== YTHDC1 – YTH domain-containing protein 1, Homo sapiens (entries 1 to 220 of 662) ==

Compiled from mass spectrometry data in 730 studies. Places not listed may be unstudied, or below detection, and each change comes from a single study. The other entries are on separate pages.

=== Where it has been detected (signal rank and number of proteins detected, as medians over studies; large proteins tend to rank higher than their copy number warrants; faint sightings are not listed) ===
  renal proximal tubular epithelial cells	#660 of 7500 (1 study)
  renal proximal tubular epithelial cells (Homo sapiens with BK polyomavirus)	#710 of 7500 (1 study)
  urothelial cells	#780 of 7500 (1 study)
  neurons	#720 of 5800 (1 study)
  urothelial cells (Homo sapiens with BK polyomavirus)	#880 of 7500 (1 study)
  double-positive cells	#800 of 5800 (1 study)
  neural progenitor cells	#930 of 7300 (3 studies, 920 to 1100)
  metastatic pancreatic ductal adenocarcinoma tumor	#940 of 7000 (1 study)
  embryoid bodies	#980 of 7200 (1 study)
  head and neck squamous cell carcinoma tumor	#1200 of 9200 (1 study)
  MUTZ-3 cells	#820 of 4200 (1 study)
  giant cell tumor of bone cells	#1100 of 7000 (1 study)
  Merkel cell carcinoma xenograft tumor (Homo sapiens with Mus musculus)	#1400 of 11000 (1 study)
  Huh7 cells (Homo sapiens with MERS coronavirus)	#1100 of 6900 (1 study)
  osteosarcoma cells	#1100 of 7100 (1 study)
  Huh7 cells (Homo sapiens with SARS coronavirus)	#1100 of 6500 (1 study)
  T-ALL cells	#670 of 2100 (1 study)
  EA.hy926 cells	#1300 of 7900 (2 studies, 380 to 2300)
  NBL-S cells	#940 of 3900 (1 study)
  CD4+ T cells	#1400 of 7700 (2 studies, 980 to 1800)
  medulloblastoma tumor	#1400 of 8300 (1 study)
  HFFF-TERT fibroblasts (Homo sapiens with human cytomegalovirus)	#1400 of 7300 (1 study)
  pancreatic neuroendocrine neoplasm	#1400 of 7000 (1 study)
  proximal tubular epithelial cells	#1400 of 6400 (1 study)
  KM12L4a cells	#1300 of 5600 (1 study)
  trophectoderm-like cells	#1600 of 8600 (1 study)
  H9 embryonic stem cells	#1200 of 4600 (1 study)
  AsPC-1 cells	#1400 of 6700 (1 study)
  fibroblasts (Homo sapiens with Human betaherpesvirus 5)	#1400 of 6900 (1 study)
  acute myeloid leukemia cells	#1100 of 4300 (1 study)
  HD-MB03 cells	#1200 of 4300 (2 studies, 1100 to 1300)
  hESC-derived organoids	#1600 of 7200 (1 study)
  iPSC-derived cardiac cells	#1600 of 6800 (1 study)
  cortical plate	#960 of 2600 (1 study)
  OV231 cells	#1600 of 7200 (1 study)
  NLF cells	#1200 of 3600 (1 study)
  BLM cells	#1700 of 7700 (1 study)
  PEO1 cells	#1500 of 6300 (1 study)
  A431 cells	#1800 of 8000 (2 studies, 1700 to 1800)
  DAOY cells	#1700 of 7000 (1 study)
  pluripotent stem cells	#1500 of 5600 (1 study)
  VCaP cells	#1700 of 7100 (1 study)
  telencephalic organoids	#1500 of 5900 (1 study)
  Ishikawa cells	#1700 of 6800 (1 study)
  OCI cells	#1100 of 2900 (1 study)
  HaCaT cells (Homo sapiens with Human alphaherpesvirus 1)	#1600 of 5800 (1 study)
  embryonic stem cells	#1800 of 7100 (6 studies, 980 to 4100)
  pancreatic islets	#1800 of 6900 (1 study)
  midbrain organoids	#1700 of 6300 (1 study)
  ventricular zone	#1100 of 2600 (1 study)
  MD55A3 cells	#1900 of 7700 (1 study)
  H1792 cells	#1100 of 2900 (1 study)
  U1 cells (Homo sapiens with Human immunodeficiency virus 1)	#1700 of 6400 (1 study)
  293T cells (Homo sapiens with Severe acute respiratory syndrome coronavirus 2)	#1900 of 7600 (1 study)
  293T cells	#1900 of 7600 (1 study)
  LS180 cells	#2200 of 11000 (1 study)
  TIG-3 cells	#1800 of 6700 (1 study)
  SK-MEL-147 cells	#1900 of 8000 (1 study)
  RD cells (Homo sapiens with Enterovirus A71)	#1100 of 2600 (1 study)
  LNCaP AI cells	#1800 of 6700 (1 study)
  KM12 cells	#1700 of 5500 (2 studies, 1300 to 2000)
  A549 cells (Homo sapiens with Influenza A virus)	#2100 of 8600 (3 studies, 2000 to 3100)
  neural stem cell spheroids	#1200 of 2600 (1 study)
  cultured cancer cells	#2100 of 8300 (1 study)
  Hep3B2.1-7 cells	#1800 of 6600 (1 study)
  myotubes	#1600 of 4800 (1 study)
  HFFF-TERT fibroblasts (Homo sapiens with Human betaherpesvirus 5)	#1900 of 7000 (2 studies, 1500 to 2300)
  pancreas	#1800 of 6200 (1 study)
  CD4+CCR6+ T cells	#1600 of 5000 (1 study)
  N/TERT-1 keratinocytes	#1900 of 6900 (1 study)
  Flp-In T-REx 293 cells	#2100 of 8300 (1 study)
  TT cells	#2100 of 8100 (1 study)
  NCI-H1975 cells	#2100 of 7900 (1 study)
  JeKo-1 cells	#1800 of 5500 (1 study)
  BT-549 cells	#2000 of 7000 (3 studies, 1900 to 2200)
  iPSC-derived neural cells	#2200 of 8300 (1 study)
  SH-SY5Y cells	#2100 of 7500 (12 studies, middle half 1500 to 2600)
  LP-1 cells	#2200 of 8100 (1 study)
  CHME3 cells	#1500 of 3800 (1 study)
  stem cell-derived cerebral organoids	#1800 of 5600 (1 study)
  BE(2)-C cells	#2100 of 7400 (1 study)
  HFFF2 cells (Homo sapiens with Human betaherpesvirus 5)	#2000 of 6800 (1 study)
  iPSC-derived cardioids	#1700 of 4600 (1 study)
  ACH-3P cells	#1300 of 2600 (1 study)
  T2 cells	#1700 of 4700 (1 study)
  VL-17A cells	#2000 of 6100 (1 study)
  OPM-2 cells	#2300 of 8100 (1 study)
  KYSE-270 cells	#2300 of 8300 (1 study)
  EOL-1 cells	#1900 of 5900 (1 study)
  HAP1 cells	#2100 of 7000 (12 studies, middle half 1800 to 2400)
  skin tumor	#2000 of 6500 (1 study)
  kidney organoids	#1600 of 3800 (2 studies, 970 to 2200)
  CD34+ hematopoietic stem/progenitor cells	#2100 of 7000 (1 study)
  CD8+ CAR-T cells	#2000 of 6400 (1 study)
  bone marrow mesenchymal stem cells	#1900 of 5500 (2 studies, 1600 to 2200)
  medulloblastoma	#2200 of 7700 (2 studies, 1400 to 3100)
  KBM-7 cells	#2200 of 7500 (1 study)
  NB1 cells	#2400 of 8300 (2 studies, 2200 to 2600)
  induced pluripotent stem cells	#2200 of 7300 (17 studies, middle half 1800 to 2900)
  NALM-6 cells	#2400 of 8100 (1 study)
  OVCAR-3 cells	#2400 of 8700 (2 studies, 2100 to 2800)
  Huh7 cells	#2200 of 7400 (9 studies, middle half 2000 to 3000)
  SU.86.86 cells	#2300 of 7900 (1 study)
  HEL92.1.7 cells	#2000 of 5800 (1 study)
  osteoblasts	#2200 of 7100 (1 study)
  H460 cells	#2100 of 6500 (1 study)
  pluripotent stem cell-derived neurons	#1700 of 4100 (1 study)
  lymphoma cell lines	#2600 of 9100 (1 study)
  RD cells	#2400 of 7700 (2 studies, 1800 to 2900)
  foreskin fibroblasts	#2300 of 7200 (1 study)
  22Rv1 cells	#2000 of 5600 (6 studies, 1500 to 4400)
  iPSC-derived neuronal cells	#2400 of 7600 (1 study)
  UT-7 cells	#2100 of 5900 (1 study)
  SET-2 cells	#2100 of 5900 (1 study)
  HEK293T cells (Homo sapiens with Severe acute respiratory syndrome coronavirus 2)	#2000 of 5200 (1 study)
  prostate cancer cells	#2500 of 8400 (2 studies, 2300 to 2700)
  HaCaT cells	#2300 of 7100 (4 studies, 1300 to 3500)
  CD4+ CAR-T cells	#2000 of 5100 (1 study)
  OMM2.3 cells	#1600 of 3300 (1 study)
  RH36 cells	#1800 of 4300 (1 study)
  ERα-CALUX cells	#1900 of 4700 (1 study)
  naive T cells	#2000 of 5400 (1 study)
  low-grade serous ovarian carcinoma cell lines	#2000 of 5500 (1 study)
  gastric cancer cell lines	#2400 of 7500 (1 study)
  Jurkat cells	#2300 of 6500 (12 studies, middle half 1600 to 3300)
  iPSC-derived retinal pigment epithelium	#2400 of 7600 (1 study)
  RKO cells	#2200 of 6100 (6 studies, 1200 to 3100)
  MM6 cells	#2200 of 5900 (1 study)
  2102Ep cells	#1600 of 3200 (1 study)
  OCI-AML2 cells	#2100 of 5200 (2 studies, 1500 to 2600)
  RS4;11 cells	#2200 of 5800 (1 study)
  H441 cells	#2500 of 7600 (3 studies, 2100 to 3500)
  1411H cells	#1300 of 2100 (1 study)
  Huh7 cells (Homo sapiens with Severe acute respiratory syndrome coronavirus 2)	#2200 of 5900 (2 studies, 1800 to 2700)
  MAST109 cells	#2700 of 8700 (1 study)
  HFFF2 cells	#2400 of 6700 (1 study)
  GP2d cells	#2300 of 6200 (1 study)
  fibroblasts (Homo sapiens with human cytomegalovirus)	#2400 of 6600 (1 study)
  H1944 cells	#1500 of 2700 (1 study)
  glioblastoma stem cells	#1500 of 2500 (1 study)
  NCI-H1568 cells	#2500 of 7200 (1 study)
  glioma stem cells	#2700 of 8500 (2 studies, 2400 to 3000)
  spleen	#1700 of 3200 (1 study)
  U937 cells	#2300 of 6100 (4 studies, 1500 to 2600)
  HLE-B3 cells	#2000 of 4600 (1 study)
  KMS-34 cells	#2000 of 4700 (1 study)
  GSC456 glioblastoma stem cells	#2500 of 7000 (1 study)
  SK-MEL-28 cells	#3100 of 11000 (1 study)
  induced neurons	#2600 of 7600 (3 studies, 2100 to 3600)
  exocrine pancreas	#2300 of 5800 (2 studies, 2100 to 2400)
  D283 Med cells	#2900 of 9600 (1 study)
  tumor	#2400 of 6200 (1 study)
  Kasumi-1 cells	#2300 of 5900 (1 study)
  iPSC-derived astrocytes (Homo sapiens with JC polyomavirus)	#2600 of 7600 (1 study)
  THP-1 cells	#2400 of 6100 (9 studies, middle half 2200 to 2700)
  SKM-1 cells	#2300 of 6000 (1 study)
  MOLT-4 cells	#2300 of 5600 (2 studies, 1500 to 3000)
  valve interstitial cells	#2600 of 7600 (1 study)
  mesenchymal stem cells	#2500 of 6900 (2 studies, 2100 to 2900)
  HEK293 cells	#2500 of 6800 (36 studies, middle half 1900 to 2900)
  OVCAR-8 cells	#2400 of 6300 (2 studies, 1700 to 3200)
  HEL cells	#2300 of 5500 (1 study)
  pancreatic cancer cells	#2400 of 6300 (3 studies, 1900 to 4200)
  iPSC-derived cardiomyocyte differentiation culture	#2000 of 4400 (1 study)
  brainstem organoids	#1700 of 3000 (1 study)
  HEK293T cells	#2300 of 5800 (33 studies, middle half 1900 to 2900)
  KCNR cells	#2900 of 8700 (1 study)
  frontal lobe	#1700 of 3000 (1 study)
  A673 cells	#2400 of 5900 (2 studies, 1600 to 3200)
  SNU-423 cells	#2500 of 6600 (1 study)
  1BR3-hTERT cells	#2700 of 7400 (1 study)
  LS174T cells	#2400 of 6000 (1 study)
  PLB-985 cells	#2400 of 5900 (1 study)
  SEM cells	#2800 of 8100 (1 study)
  PNT1A cells	#2300 of 5300 (1 study)
  LM3 cells	#2300 of 5300 (1 study)
  MOLM-13 cells	#2400 of 5800 (3 studies, 2000 to 3600)
  RC-K8 cells	#2800 of 7800 (1 study)
  memory T cells	#2300 of 5500 (1 study)
  thymus	#1700 of 3100 (1 study)
  THP-1 macrophages (Homo sapiens with Vaccinia virus)	#2700 of 7200 (1 study)
  pericytes	#2600 of 6500 (1 study)
  KG-1a cells	#2500 of 6000 (1 study)
  BxPC-3 cells	#1800 of 3400 (2 studies, 1800 to 1900)
  SD-1 cells	#2400 of 5700 (1 study)
  ME-1 cells	#2400 of 5800 (1 study)
  HT-29 cells	#2800 of 7500 (5 studies, 1200 to 2900)
  bronchial epithelial cells	#2200 of 4600 (2 studies, 1500 to 2900)
  MV4-11 cells	#2600 of 6700 (5 studies, 2200 to 3900)
  intermediate monocytes	#2100 of 4100 (1 study)
  peripheral blood AML blasts	#2400 of 5500 (1 study)
  ovarian carcinoma	#2100 of 4400 (1 study)
  NCI-H292 cells	#2500 of 6000 (1 study)
  astrocytes (Homo sapiens with Human immunodeficiency virus 1 with Severe acute respiratory syndrome coronavirus 2)	#2400 of 5600 (1 study)
  HCT116 cells	#2500 of 6000 (23 studies, middle half 2200 to 2900)
  lung	#3200 of 9800 (2 studies, 3100 to 3200)
  MEG-01 cells	#2800 of 7300 (2 studies, 2500 to 3000)
  T-REx-293 cells	#2700 of 7100 (2 studies, 2200 to 3300)
  HSMM-C3 cells	#2100 of 4100 (1 study)
  RPTEC/TERT1 cells	#2000 of 4000 (1 study)
  KARPAS-45 cells	#1900 of 3400 (1 study)
  lung adenocarcinoma cells	#2800 of 7100 (2 studies, 1000 to 4500)
  C3A cells	#1900 of 3400 (1 study)
  LGG275 astrocytoma cells	#2400 of 5300 (1 study)
  Ewing sarcoma cells	#2800 of 7300 (1 study)
  colorectal tumor	#2900 of 8000 (2 studies, 1900 to 3900)
  SW620 cells	#2700 of 6700 (4 studies, 2400 to 4400)
  MIA PaCa-2 cells	#2600 of 6100 (8 studies, middle half 2400 to 2800)
  Mono-Mac-6 cells	#2500 of 6000 (1 study)
  ARPE-19 cells	#2700 of 6600 (2 studies, 2200 to 3100)
  SK-N-BE(2) cells (Homo sapiens with Human alphaherpesvirus 3)	#2500 of 5600 (1 study)
  iPS cells	#2200 of 4300 (3 studies, 1900 to 2900)
  Mast97 cells	#3100 of 8700 (1 study)
  diffuse intrinsic pontine glioma cells	#1700 of 2600 (1 study)
  RPMI-8226 cells	#2600 of 6200 (2 studies, 2200 to 3000)
  kidney tubular epithelial cells	#3200 of 9200 (1 study)
  NCI-H660 cells	#3200 of 9500 (1 study)
  ALL-SIL cells	#1900 of 3300 (1 study)
  keratinocytes	#2100 of 4000 (2 studies, 1500 to 2600)
  MelJuSo cells	#2400 of 5000 (2 studies, 2200 to 2500)